Thiosulfate:glutathione sulfurtransferase (TSTD1) in Homo sapiens [Q8NFU3] (entries 1 to 207 of 415)

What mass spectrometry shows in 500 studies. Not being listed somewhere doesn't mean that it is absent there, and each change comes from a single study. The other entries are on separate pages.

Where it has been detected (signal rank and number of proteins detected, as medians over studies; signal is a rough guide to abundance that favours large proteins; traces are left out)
- lung airway cells; #140 of 1500 (1 study)
- SK-BR-3 cells; #380 of 5600 (3 studies, 160 to 3200)
- kidney tubules; #370 of 5000 (1 study)
- stem cell-derived islets; #420 of 4700 (1 study)
- 2-cell embryo; #540 of 6100 (1 study)
- colorectal cancer organoids; #570 of 6400 (1 study)
- memory T cells; #570 of 5500 (1 study)
- skin organoid epidermis; #670 of 7100 (1 study)
- germinal vesicle oocytes; #630 of 6000 (1 study)
- naive T cells; #610 of 5400 (1 study)
- pancreatic islets; #600 of 4700 (3 studies, 510 to 1400)
- small airway; #470 of 2600 (1 study)
- colon goblet cells; #760 of 6800 (1 study)
- Burkitt lymphoma tumor; #660 of 4900 (1 study)
- conventional CD4+ T cells; #550 of 3000 (1 study)
- metastatic tumor; #460 of 2100 (1 study)
- honeycomb cyst airway; #630 of 3500 (1 study)
- gastric tumor tissue immune cells; #440 of 1600 (1 study)
- thyroid gland; #690 of 4000 (3 studies, 130 to 1500)
- regulatory T cells; #620 of 3100 (1 study)
- ocular surface; #460 of 1600 (1 study)
- gastric tumor tissue; #450 of 1500 (1 study)
- subcutaneous adipose tissue; #730 of 3600 (2 studies, 640 to 810)
- thyroid; #530 of 1900 (3 studies, 410 to 910)
- tear fluid; #560 of 2100 (6 studies, 200 to 760)
- intestine; #610 of 2400 (2 studies, 470 to 750)
- tear fluid and conjunctival cells; #410 of 1100 (1 study)
- blastocyst; #960 of 5800 (1 study)
- induced regulatory T cells; #750 of 3500 (1 study)
- lymph node; #570 of 2000 (1 study)
- CD3+ T cells; #720 of 3100 (1 study)
- lung adenocarcinoma; #910 of 4800 (2 studies, 720 to 1100)
- Merkel cell carcinoma xenograft tumor (Homo sapiens with Mus musculus); #1400 of 11000 (1 study)
- colorectal adenoma; #1000 of 5200 (2 studies, 720 to 1300)
- neutrophils; #790 of 3000 (4 studies, 500 to 1100)
- breast tumor; #790 of 3000 (8 studies, middle half 540 to 1300)
- activated CD4+ T cells; #850 of 3400 (1 study)
- MM.1S cells; #1100 of 5600 (8 studies, middle half 880 to 2100)
- bone marrow plasma cells; #1000 of 4900 (2 studies, 670 to 1400)
- mobilized peripheral blood CD34+ cells; #1400 of 8300 (1 study)
- TT cells; #1400 of 8100 (1 study)
- striatum; #440 of 840 (1 study)
- NCI-H2030 cells; #1100 of 5600 (2 studies, 970 to 1300)
- bronchoalveolar lavage fluid; #680 of 2000 (1 study)
- AMO-1 cells; #970 of 3900 (2 studies, 650 to 1300)
- peripheral blood mononuclear cells; #1200 of 6100 (4 studies, 430 to 3400)
- exocrine pancreas; #1200 of 5800 (2 studies, 760 to 1700)
- melanoma tumor; #840 of 2700 (1 study)
- umbilical cord blood; #760 of 2200 (1 study)
- intestinal epithelial cell monolayers; #1200 of 5500 (1 study)
- ovarian tumor; #1400 of 7300 (3 studies, 1100 to 1800)
- organotypic epidermis; #1400 of 6700 (1 study)
- air-liquid interface bronchial epithelial cultures (Homo sapiens with Rhinovirus C); #730 of 1900 (1 study)
- T47D cells; #1100 of 4700 (6 studies, 420 to 2600)
- jejunal enteroids; #1400 of 6700 (1 study)
- lung; #1200 of 5300 (6 studies, 790 to 2800)
- colon organoids; #1200 of 4800 (2 studies, 1100 to 1300)
- chronic lymphocytic leukemia cells; #1100 of 3800 (3 studies, 140 to 1600)
- intestinal organoid monolayers (Homo sapiens with microbial community); #1400 of 6300 (1 study)
- proximal colon; #680 of 1600 (1 study)
- small intestine epithelium; #510 of 890 (1 study)
- spleen; #990 of 3200 (1 study)
- subplate; #500 of 830 (1 study)
- thymus; #970 of 3100 (1 study)
- CD8+ T cells; #900 of 2600 (1 study)
- pancreas; #1000 of 3600 (6 studies, 580 to 2500)
- SEM cells; #1600 of 8100 (1 study)
- CD4+ CAR-T cells; #1300 of 5100 (1 study)
- distal colon; #710 of 1600 (1 study)
- pancreatic tumor; #1600 of 7600 (3 studies, 1200 to 3600)
- terminal ileum; #700 of 1500 (1 study)
- nasal epithelium ALI culture; #1200 of 4300 (1 study)
- JeKo-1 cells; #1300 of 5500 (1 study)
- dermal interstitial fluid; #650 of 1300 (1 study)
- nasal secretions; #690 of 1400 (1 study)
- prostate cancer organoids; #1600 of 7100 (1 study)
- CD34+ hematopoietic stem/progenitor cells; #1600 of 7000 (1 study)
- CD8+ CAR-T cells; #1500 of 6400 (1 study)
- jejunal enterocytes; #1500 of 6200 (1 study)
- nasal epithelium ALI culture (Homo sapiens with Severe acute respiratory syndrome coronavirus 2); #1300 of 4300 (1 study)
- CD4+CCR6+ T cells; #1400 of 5000 (1 study)
- colon; #1300 of 4400 (6 studies, 620 to 1900)
- HCC1937 cells; #1300 of 4100 (1 study)
- choroid plexus organoids; #1600 of 6300 (1 study)
- skeletal muscle fibers; #1100 of 3200 (1 study)
- jejunal mucosa; #1700 of 6400 (1 study)
- pancreatic cancer cell lines; #1200 of 3500 (1 study)
- skin mast cells; #1100 of 2900 (1 study)
- CA1 region of hippocampus; #1500 of 5300 (1 study)
- transplanted colon organoids; #1400 of 4700 (1 study)
- RMG-1 cells; #1100 of 2500 (1 study)
- hepatocytes; #1300 of 3500 (7 studies, 710 to 2500)
- low-density neutrophils; #1200 of 3100 (1 study)
- oocytes; #940 of 1900 (1 study)
- right atrium; #1600 of 5200 (2 studies, 1400 to 1700)
- MCF7 cells; #1500 of 4600 (26 studies, middle half 1200 to 2400)
- endometrium; #1400 of 4000 (1 study)
- OVCAR-3 cells; #1700 of 6000 (2 studies, 1200 to 2100)
- lung tumor; #1500 of 4700 (3 studies, 900 to 3100)
- skin tumor; #1800 of 6500 (1 study)
- adipose tissue mast cells; #1200 of 3000 (1 study)
- rectal cancer; #1400 of 4000 (1 study)
- liver spheroids; #1700 of 5900 (1 study)
- Capan-2 cells; #1300 of 3600 (2 studies, 1100 to 1500)
- B cells; #1600 of 4900 (2 studies, 820 to 2300)
- colon mucosa; #1400 of 3700 (4 studies, 1000 to 1700)
- uterine fluid; #1100 of 2400 (1 study)
- vertebra bone marrow; #1700 of 5400 (1 study)
- skeletal muscle; #1200 of 2500 (4 studies, 850 to 1800)
- trophoblast stem cells; #1700 of 5200 (2 studies, 1200 to 2200)
- OPM-2 cells; #2100 of 8100 (1 study)
- entorhinal cortex; #1600 of 4800 (1 study)
- pancreatic ductal adenocarcinoma xenograft (Homo sapiens with Mus musculus); #1200 of 2800 (1 study)
- prostate; #1200 of 2500 (3 studies, 350 to 1400)
- cardiac organoids; #1700 of 5200 (2 studies, 1200 to 2300)
- lung alveoli; #980 of 1700 (1 study)
- 22Rv1 cells; #1800 of 5600 (6 studies, 360 to 3300)
- perirhinal cortex; #1700 of 4900 (1 study)
- DLD-1 cells; #1800 of 5600 (6 studies, 1000 to 3000)
- iPSC-derived cardiomyocytes; #1900 of 6000 (3 studies, 920 to 2800)
- exocrine pancreas parenchyma; #1200 of 2500 (1 study)
- LNCaP cells; #2000 of 6400 (4 studies, 1000 to 4000)
- hepatocyte spheroids; #1400 of 3400 (2 studies, 1400 to 1500)
- sperm; #1700 of 5000 (5 studies, 690 to 2200)
- colorectal tumor; #1600 of 4000 (5 studies, 1300 to 2400)
- iPSC-derived midbrain dopaminergic neurons; #2100 of 6800 (2 studies, 1100 to 3000)
- breast; #1600 of 4200 (4 studies, 300 to 2700)
- liver; #1700 of 4800 (14 studies, middle half 1400 to 2100)
- SW1463 cells; #2300 of 8600 (1 study)
- tonsil; #1500 of 3600 (2 studies, 1300 to 1700)
- left atrium; #1800 of 5300 (1 study)
- alveolar type 2 epithelial cells; #1300 of 2600 (1 study)
- AGS cells; #1800 of 5300 (3 studies, 1300 to 2100)
- thrombus; #1200 of 2300 (1 study)
- fibroblastic foci; #1300 of 2700 (1 study)
- primary hepatocytes; #1800 of 4900 (3 studies, 1100 to 3200)
- epithelium overlying fibroblastic foci; #1300 of 2500 (1 study)
- OE19 cells; #1500 of 3200 (1 study)
- visceral adipose tissue; #1000 of 1600 (1 study)
- kidney; #1400 of 3000 (5 studies, 940 to 2200)
- Caco-2 cells; #1600 of 3900 (2 studies, 1600 to 1700)
- low-grade serous ovarian carcinoma cell lines; #2000 of 5500 (1 study)
- mammary xenograft tumor (Homo sapiens with Mus musculus); #2400 of 8100 (1 study)
- leukemic stem/progenitor cells; #2400 of 7800 (1 study)
- anterior lens capsule; #2000 of 5500 (1 study)
- neurons; #2000 of 5800 (1 study)
- HT-29 cells; #2600 of 9100 (3 studies, 2400 to 4000)
- A431 cells; #2400 of 7900 (3 studies, 1200 to 3000)
- lymphoma cell lines; #2600 of 9100 (1 study)
- pancreatic neuroendocrine neoplasm; #2300 of 7000 (1 study)
- ovary; #1600 of 3600 (2 studies, 1200 to 2100)
- LNCaP AI cells; #2300 of 6700 (1 study)
- tumor interstitial fluid; #1300 of 2200 (1 study)
- enteroids; #2200 of 6300 (1 study)
- HaCaT cells; #2100 of 5800 (5 studies, 1300 to 4000)
- heart; #1500 of 2800 (1 study)
- hippocampus; #2000 of 5000 (2 studies, 1400 to 2600)
- PL45 cells; #1400 of 2500 (1 study)
- HepaRG cells; #1400 of 2200 (2 studies, 1200 to 1600)
- paraganglioma; #1700 of 3500 (1 study)
- RPMI-8226 cells; #2300 of 6200 (2 studies, 1700 to 2800)
- skin-derived mast cells; #1800 of 4100 (1 study)
- cerebral cortex; #2200 of 5500 (2 studies, 1500 to 2800)
- BT-474 cells; #2300 of 6100 (3 studies, 480 to 3500)
- prostate tumor orthograft (Homo sapiens with Mus musculus); #1600 of 3000 (1 study)
- ovarian carcinoma; #1900 of 4400 (1 study)
- HPAF-II cells; #1700 of 3400 (2 studies, 660 to 2800)
- Jurkat cells; #2400 of 6700 (10 studies, middle half 1600 to 3900)
- CFPAC-1 cells; #1400 of 2200 (2 studies)
- T cells; #1900 of 4200 (2 studies, 1100 to 2800)
- glomerulus; #1300 of 1900 (1 study)
- MDA-MB-468 cells; #2200 of 5400 (4 studies, 1700 to 2800)
- kidney cortex; #2100 of 4600 (2 studies, 1600 to 2600)
- blood neutrophils; #1900 of 4000 (6 studies, 500 to 3100)
- RKO cells; #2600 of 7300 (3 studies, 990 to 3100)
- OVSAHO cells; #2100 of 5000 (1 study)
- embryonic stem cells; #2900 of 8900 (3 studies, 410 to 5400)
- H9 embryonic stem cells; #2100 of 4600 (1 study)
- monocytes; #1800 of 3400 (2 studies, 1700 to 2000)
- DKFZ-BT66 cells; #2400 of 5700 (1 study)
- left ventricle; #2200 of 5000 (3 studies, 2000 to 4300)
- epidermis of skin equivalent; #1900 of 3700 (1 study)
- ascending colon; #1500 of 2300 (1 study)
- anus; #1600 of 2600 (1 study)
- skin; #2100 of 4300 (2 studies, 2000 to 2200)
- pelvis bone marrow; #2400 of 5500 (1 study)
- platelets; #1900 of 3500 (3 studies, 1600 to 2200)
- esophagus; #2500 of 5800 (3 studies, 540 to 2500)
- gastric cancer cell lines; #2800 of 7500 (1 study)
- induced pluripotent stem cells; #2900 of 7900 (10 studies, middle half 2300 to 3800)
- luminal progenitor cells; #2500 of 5800 (1 study)
- middle temporal gyrus; #1900 of 3200 (1 study)
- esophageal epithelium; #1600 of 2500 (1 study)
- iPSC-derived neurons; #2500 of 5600 (2 studies, 1900 to 3000)
- induced neurons; #3100 of 8700 (2 studies, 2700 to 3400)
- CD4+ T cells; #2400 of 5300 (2 studies, 740 to 4000)
- A-498 cells; #2800 of 7400 (1 study)
- KG-1 cells; #2600 of 6000 (1 study)
- AsPC-1 cells; #1600 of 2500 (1 study)
- sputum; #1700 of 2600 (1 study)
- MCF10A cells; #2800 of 6800 (4 studies, 2200 to 4000)
- SH-SY5Y cells; #3100 of 8400 (7 studies, 1600 to 4800)
- keratinocytes; #2100 of 4100 (4 studies, 1700 to 2600)
- VCaP cells; #2600 of 6300 (2 studies, 1500 to 3800)
- HCT116 cells; #2600 of 6000 (23 studies, middle half 1900 to 3300)
- double-positive cells; #2600 of 5800 (1 study)
- melanoma; #2700 of 6100 (2 studies, 1700 to 3700)